## Hnrnpc (Heterogeneous nuclear ribonucleoproteins C1/C2), Mus musculus (entries 1 to 272 of 545)

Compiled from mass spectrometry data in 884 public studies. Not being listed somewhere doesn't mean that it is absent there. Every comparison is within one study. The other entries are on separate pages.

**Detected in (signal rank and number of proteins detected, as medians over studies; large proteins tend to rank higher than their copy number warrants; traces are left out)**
inhibitory forebrain neurons | rank 46 of 3800 (1 study)
MEF cells | rank 54 of 5100 (1 study)
pluripotent stem cells | rank 83 of 7000 (1 study)
cardiac outflow tract | rank 79 of 6200 (1 study)
leukemia stem cells | rank 84 of 6100 (2 studies, 76 to 92)
J774A.1 cells | rank 88 of 5900 (1 study)
fetal liver HSPCs | rank 78 of 3800 (1 study)
CGR8 cells | rank 100 of 6000 (1 study)
activated splenocytes | rank 95 of 5000 (1 study)
dentate gyrus granule cell layer | rank 82 of 3700 (1 study)
spinal cord stem cell cultures | rank 96 of 4900 (1 study)
somites | rank 120 of 7500 (1 study)
spleen B cells | rank 110 of 5900 (2 studies, 100 to 120)
cortical GFP-negative cells | rank 96 of 3900 (2 studies, 68 to 120)
T cells | rank 110 of 5100 (4 studies, 64 to 200)
orthotopic ovarian tumor | rank 47 of 930 (1 study)
bone marrow inflammatory monocytes | rank 130 of 6700 (1 study)
activated T cells | rank 75 of 2300 (1 study)
blood progenitor cells | rank 140 of 8300 (1 study)
anterior presomitic mesoderm | rank 140 of 7500 (1 study)
spermatocytes | rank 130 of 7000 (1 study)
IMG microglial cells | rank 150 of 7700 (2 studies, 140 to 160)
muscle stem cells | rank 130 of 5900 (2 studies, 100 to 160)
mast cells | rank 140 of 6600 (1 study)
posterior presomitic mesoderm | rank 150 of 7400 (1 study)
preMegE bone marrow progenitors | rank 110 of 4200 (1 study)
pre-B cells | rank 99 of 3000 (2 studies, 59 to 140)
naive CD8+ T cells | rank 130 of 4700 (2 studies, 100 to 150)
neuroblastoma tumor | rank 170 of 8200 (2 studies, 92 to 250)
RIL-175 cells | rank 83 of 1900 (1 study)
microglia | rank 140 of 5600 (10 studies, middle half 100 to 160)
preCFU-E bone marrow progenitors | rank 130 of 4400 (1 study)
GT1-7 cells | rank 130 of 4200 (1 study)
Neuro-2a cells | rank 140 of 5200 (4 studies, 78 to 170)
neural retina | rank 160 of 6200 (2 studies, 100 to 210)
E0771 cells | rank 150 of 6000 (1 study)
B cells | rank 160 of 6000 (3 studies, 80 to 170)
small intestine epithelium | rank 130 of 4200 (2 studies, 100 to 160)
mammary tumor cells | rank 110 of 2800 (2 studies, 54 to 160)
embryo head | rank 170 of 7400 (1 study)
blood basophils | rank 130 of 3700 (1 study)
mIMCD-3 cells | rank 150 of 5100 (2 studies, 130 to 170)
intestinal epithelial cells | rank 180 of 7300 (1 study)
MutuDC cells | rank 170 of 6400 (1 study)
BMA3.1A7 cells | rank 160 of 5500 (1 study)
head | rank 160 of 5800 (1 study)
cytotoxic T cells | rank 180 of 6600 (5 studies, 160 to 200)
Th17 cells | rank 150 of 4600 (2 studies, 110 to 180)
spermatogonia | rank 170 of 5900 (2 studies, 130 to 210)
CD8+ T cells | rank 180 of 6500 (15 studies, middle half 130 to 200)
CD4+ T cells | rank 170 of 6100 (9 studies, middle half 140 to 220)
embryonic stem cells | rank 160 of 4900 (26 studies, middle half 110 to 230)
RAW264.7 cells | rank 140 of 3800 (6 studies, 110 to 260)
forebrain excitatory neurons | rank 150 of 4700 (1 study)
ovary | rank 190 of 6900 (2 studies, 91 to 280)
Y1 cells | rank 130 of 3400 (1 study)
neocortex | rank 160 of 5100 (1 study)
astrocytes | rank 190 of 6800 (2 studies, 110 to 270)
thymus | rank 200 of 7800 (3 studies, 140 to 220)
B16-F10 cells | rank 200 of 7400 (1 study)
lymph node T cells | rank 200 of 7000 (1 study)
NSC-34 cells | rank 190 of 6300 (1 study)
natural killer cells | rank 160 of 4600 (2 studies, 100 to 230)
pancreatic epithelial cells | rank 180 of 5400 (1 study)
retinal progenitor cells | rank 170 of 4700 (1 study)
primary myoblasts | rank 180 of 5000 (2 studies, 80 to 280)
C2C12 cells | rank 200 of 6100 (2 studies, 190 to 200)
colon epithelium (Mus musculus with Citrobacter rodentium) | rank 200 of 6300 (1 study)
spleen | rank 200 of 6100 (13 studies, middle half 140 to 300)
hepatoma cells | rank 240 of 8600 (1 study)
skin fibroblasts | rank 190 of 5400 (1 study)
liver sinusoidal endothelial cells | rank 220 of 6500 (1 study)
gastruloids | rank 190 of 5000 (1 study)
γδT17 cells | rank 210 of 6100 (1 study)
blastocyst | rank 180 of 4200 (5 studies, 140 to 240)
marginal zone B cells | rank 190 of 4900 (1 study)
splenic marginal zone B cells | rank 190 of 4900 (1 study)
hematopoietic progenitor cells | rank 230 of 6600 (1 study)
neural progenitor cells | rank 140 of 2400 (3 studies, 130 to 180)
MIN6 cells | rank 210 of 5600 (2 studies, 140 to 290)
bone marrow monocytes | rank 180 of 4100 (1 study)
activated B cells | rank 250 of 7800 (2 studies, 96 to 410)
naive CD4+ T cells | rank 170 of 3500 (4 studies, 120 to 770)
T-cell blasts | rank 190 of 4100 (1 study)
round spermatids | rank 240 of 6100 (2 studies, 120 to 350)
bone marrow pro/pre-B cells | rank 200 of 4200 (1 study)
hematopoietic stem cells | rank 120 of 1500 (3 studies, 110 to 150)
Hoxb8 progenitor cells | rank 220 of 4800 (1 study)
intestinal organoids | rank 210 of 4600 (3 studies, 100 to 420)
BV-2 cells | rank 250 of 6000 (5 studies, 170 to 470)
NIH-3T3 cells | rank 210 of 4300 (9 studies, middle half 160 to 260)
cortical neurons (Mus musculus with West Nile virus) | rank 230 of 4800 (1 study)
macrophages | rank 240 of 5500 (2 studies, 160 to 330)
LM3 cells | rank 250 of 5800 (1 study)
tenocytes | rank 260 of 6200 (1 study)
large intestine | rank 290 of 7300 (1 study)
Ba/F3 cells | rank 240 of 4900 (3 studies, 160 to 410)
ML-1 cells | rank 280 of 7000 (1 study)
kidney medullary cells | rank 220 of 4200 (1 study)
lung adenocarcinoma cells | rank 260 of 5500 (1 study)
iKras PDAC cells | rank 250 of 5100 (1 study)
tail tendon | rank 170 of 2300 (1 study)
blood myeloid cells | rank 270 of 6000 (1 study)
lung tumor | rank 240 of 5000 (2 studies, 150 to 340)
immortalized bone marrow-derived macrophages | rank 230 of 4400 (5 studies, 120 to 540)
small cell lung cancer cells | rank 270 of 5700 (1 study)
pancreatic islets | rank 260 of 5500 (7 studies, 120 to 440)
glomeruli | rank 350 of 9700 (1 study)
colon epithelial cells | rank 240 of 4700 (5 studies, 230 to 390)
immortalized macrophages | rank 210 of 3400 (2 studies, 130 to 280)
hippocampal CA pyramidal cell layer | rank 220 of 3800 (1 study)
LLC cells | rank 270 of 5500 (1 study)
bone marrow neutrophils | rank 220 of 3700 (4 studies, 160 to 300)
cerebral microvessels | rank 180 of 2300 (1 study)
peritoneal exudate cells | rank 260 of 4700 (1 study)
spinal cord macrophages | rank 350 of 8400 (1 study)
cancer-associated fibroblasts | rank 280 of 5500 (1 study)
embryonic fibroblasts | rank 260 of 4800 (26 studies, middle half 190 to 480)
C2C12 myotubes | rank 280 of 5400 (2 studies, 240 to 330)
cortical neurons | rank 270 of 4900 (9 studies, middle half 220 to 360)
EpH4 cells | rank 160 of 1800 (1 study)
peritoneal mast cells | rank 270 of 4700 (1 study)
bone marrow stromal cells | rank 110 of 800 (1 study)
paw skin | rank 330 of 6900 (2 studies, 300 to 360)
jejunum | rank 270 of 4500 (4 studies, 150 to 460)
lung tumor-derived cells | rank 170 of 1800 (1 study)
splenic CD4+ T cells | rank 160 of 1700 (1 study)
lineage-negative bone marrow cells | rank 250 of 4000 (1 study)
pancreatic cancer cells | rank 340 of 7100 (1 study)
spleen T cells | rank 230 of 3300 (1 study)
cortical cultures (Mus musculus with Human alphaherpesvirus 1) | rank 260 of 4100 (1 study)
pancreatic cancer organoids | rank 290 of 5100 (1 study)
rod photoreceptors | rank 140 of 1100 (1 study)
retina | rank 230 of 3000 (16 studies, middle half 140 to 430)
Hoxb8-FL cells | rank 220 of 2600 (1 study)
osteoclasts | rank 250 of 3400 (1 study)
fibroblasts | rank 340 of 6400 (2 studies, 250 to 430)
lung neutrophils | rank 280 of 4000 (2 studies, 160 to 390)
neural stem cells | rank 260 of 3600 (4 studies, 90 to 520)
hippocampal neurons | rank 380 of 7300 (2 studies, 350 to 420)
cortical cultures | rank 230 of 2700 (2 studies, 130 to 330)
B16 cells | rank 340 of 5600 (1 study)
sublingual gland | rank 280 of 3900 (1 study)
cultured microglia | rank 380 of 7000 (1 study)
pelvis | rank 360 of 6100 (1 study)
kidney glomerulus | rank 440 of 8800 (1 study)
induced regulatory T cells | rank 290 of 3800 (1 study)
cortical projection neurons | rank 180 of 1400 (1 study)
embryo | rank 360 of 5400 (2 studies, 160 to 560)
forearm bone | rank 390 of 6400 (1 study)
MH22a cells | rank 390 of 6300 (1 study)
hippocampal graft (Homo sapiens with Mus musculus) | rank 430 of 7600 (1 study)
Th2 cells | rank 420 of 7200 (2 studies, 410 to 430)
cortical thymic epithelial cells | rank 270 of 2900 (1 study)
TtT/GF cells | rank 220 of 2000 (1 study)
Pfa1 cells | rank 320 of 4100 (1 study)
podocytes | rank 370 of 5500 (2 studies, 300 to 450)
intestine | rank 390 of 6000 (4 studies, 370 to 540)
calvaria | rank 350 of 4600 (1 study)
colon crypt stem cells | rank 210 of 1600 (1 study)
thoracic aorta | rank 460 of 7900 (1 study)
forebrain | rank 350 of 4700 (2 studies, 160 to 540)
intestinal crypt (Paneth cell-enriched) | rank 160 of 1000 (1 study)
N9 microglia | rank 420 of 6300 (1 study)
activated CD4+ T cells | rank 360 of 4600 (2 studies, 340 to 380)
AML cells | rank 400 of 5600 (1 study)
femur | rank 320 of 3700 (2 studies, 290 to 360)
peripheral nerve | rank 290 of 2900 (1 study)
CT26 cells | rank 240 of 2100 (1 study)
glomerular endothelial cells | rank 340 of 4000 (1 study)
monocytic MDSCs | rank 230 of 1900 (1 study)
glomerulus | rank 350 of 4200 (5 studies, 200 to 630)
heart endothelial cells | rank 160 of 820 (1 study)
colonic mucus | rank 210 of 1500 (1 study)
gastric epithelial cells | rank 360 of 4400 (1 study)
3T3-L1 adipocytes | rank 300 of 3000 (1 study)
peritoneal macrophages | rank 450 of 6800 (1 study)
muscle satellite cells | rank 290 of 2700 (1 study)
Hoxb8-derived neutrophils | rank 350 of 3900 (1 study)
testis | rank 430 of 5900 (7 studies, 97 to 850)
colon tuft cells | rank 160 of 830 (1 study)
colon enterocytes | rank 220 of 1500 (1 study)
colon absorptive progenitor cells | rank 230 of 1600 (1 study)
Hepa 1-6 cells | rank 450 of 6100 (2 studies, 240 to 650)
Hoxb8-derived macrophages | rank 410 of 5100 (2 studies, 390 to 430)
CLU177 cells | rank 370 of 4100 (1 study)
intestinal crypts | rank 360 of 3800 (2 studies, 330 to 380)
stomach | rank 510 of 7700 (3 studies, 350 to 530)
colon (Mus musculus with Citrobacter rodentium) | rank 400 of 4700 (1 study)
trachea | rank 210 of 1300 (1 study)
bone marrow myeloid cells | rank 100 of 300 (1 study)
Paneth cells (Mus musculus with Salmonella enterica) | rank 400 of 4600 (1 study)
Pfa1 embryonic fibroblasts | rank 260 of 1900 (1 study)
Paneth cells | rank 410 of 4600 (1 study)
calvarial osteoblasts | rank 430 of 4800 (1 study)
intestinal villus | rank 200 of 1000 (1 study)
AML12 cells | rank 400 of 4100 (3 studies, 260 to 420)
colon secretory progenitor cells | rank 210 of 1100 (1 study)
small intestine | rank 490 of 6000 (2 studies, 260 to 720)
bone marrow-derived macrophages | rank 380 of 3600 (13 studies, middle half 310 to 450)
splenic red pulp macrophages | rank 510 of 6400 (1 study)
lung | rank 460 of 5000 (20 studies, middle half 350 to 600)
NCU10K cells | rank 390 of 3600 (1 study)
lung endothelial cells | rank 200 of 900 (1 study)
liver-recruited macrophages | rank 450 of 4600 (1 study)
colon | rank 380 of 3300 (12 studies, middle half 320 to 610)
mesangial cells | rank 390 of 3500 (1 study)
bone marrow | rank 340 of 2600 (5 studies, 190 to 480)
alveolar type 2 cells | rank 410 of 3700 (1 study)
liver endothelial cells | rank 430 of 4100 (1 study)
aortic root | rank 340 of 2400 (1 study)
morula | rank 340 of 2400 (4 studies, 280 to 650)
adipose tissue | rank 560 of 6500 (1 study)
reprogrammed hepatocytes | rank 440 of 3800 (1 study)
cortical astrocytes | rank 440 of 3900 (2 studies, 250 to 630)
abscess interface (Mus musculus with Staphylococcus aureus) | rank 340 of 2200 (1 study)
visceral adipose tissue | rank 580 of 6300 (2 studies, 430 to 720)
cerebellum | rank 440 of 3500 (12 studies, middle half 310 to 500)
bone marrow-derived dendritic cells | rank 400 of 2900 (2 studies, 380 to 430)
hepatocellular carcinoma tumor | rank 250 of 1100 (1 study)
nucleus pulposus | rank 490 of 4300 (1 study)
subcutaneous white adipose tissue | rank 590 of 6100 (3 studies, 480 to 720)
periodontal ligament | rank 170 of 500 (1 study)
lymph node fibroblastic reticular cells | rank 400 of 2800 (1 study)
late 1-cell embryo | rank 550 of 5200 (2 studies, 420 to 690)
thalamus | rank 720 of 8800 (1 study)
back skin | rank 460 of 3600 (1 study)
preosteoclasts | rank 570 of 5600 (1 study)
cecum | rank 500 of 4200 (1 study)
gonadal adipose tissue | rank 620 of 6400 (1 study)
forepaw | rank 460 of 3500 (1 study)
lens | rank 440 of 3100 (2 studies, 420 to 460)
skeletal muscle endothelial cells | rank 230 of 810 (1 study)
spinal cord neural stem cells | rank 590 of 5400 (1 study)
distal colon | rank 620 of 6000 (1 study)
late 2-cell embryo | rank 580 of 5200 (2 studies, 430 to 740)
ileum | rank 320 of 1600 (3 studies, 290 to 560)
subcutaneous adipose tissue | rank 640 of 6200 (2 studies, 530 to 750)
prefrontal cortex | rank 610 of 5600 (4 studies, 390 to 2100)
gonadal white adipocytes | rank 710 of 7600 (1 study)
brain endothelial cells | rank 450 of 3100 (7 studies, 150 to 540)
dorsal root ganglion | rank 730 of 7900 (3 studies, 350 to 1600)
submandibular gland | rank 520 of 3900 (1 study)
mixed forebrain culture | rank 480 of 3300 (1 study)
intestinal dendritic cells | rank 210 of 580 (1 study)
cone photoreceptors | rank 300 of 1100 (1 study)
frontal cortex | rank 660 of 5400 (2 studies, 600 to 720)
MII oocytes | rank 650 of 5200 (3 studies, 470 to 1100)
olfactory bulb | rank 540 of 3600 (3 studies, 140 to 1300)
bone marrow-derived dendritic cells (Mus musculus with Murine coronavirus) | rank 460 of 2600 (1 study)
primary neurons | rank 640 of 5000 (2 studies, 590 to 700)
pancreas | rank 640 of 4800 (4 studies, 620 to 960)
proximal colon | rank 710 of 5900 (1 study)
hippocampal slice culture | rank 390 of 1800 (1 study)
striatum | rank 640 of 4700 (11 studies, middle half 550 to 810)
renal proximal tubule cells | rank 420 of 2000 (1 study)
cerebral cortex | rank 630 of 4400 (16 studies, middle half 480 to 900)
brainstem | rank 670 of 5000 (2 studies, 460 to 890)
prostate | rank 530 of 3100 (2 studies, 500 to 570)
lung fibroblasts | rank 810 of 7100 (1 study)
embryonic cerebral cortex | rank 760 of 6200 (2 studies, 440 to 1100)
tendon | rank 530 of 3000 (2 studies, 460 to 590)
ileum (Mus musculus with Schistosoma mansoni) | rank 320 of 1100 (1 study)
brain | rank 690 of 5000 (43 studies, middle half 510 to 920)
cornea | rank 310 of 1000 (2 studies, 170 to 460)
back skin dermis | rank 430 of 1900 (1 study)
kidney (Mus musculus with Mouse kidney parvovirus) | rank 460 of 2100 (1 study)
motor cortex | rank 460 of 2100 (1 study)
hippocampus | rank 650 of 4100 (42 studies, middle half 550 to 1000)
skin | rank 520 of 2600 (4 studies, 280 to 590)
pulmonary artery smooth muscle cells | rank 480 of 2200 (1 study)
suprachiasmatic nucleus | rank 400 of 1500 (1 study)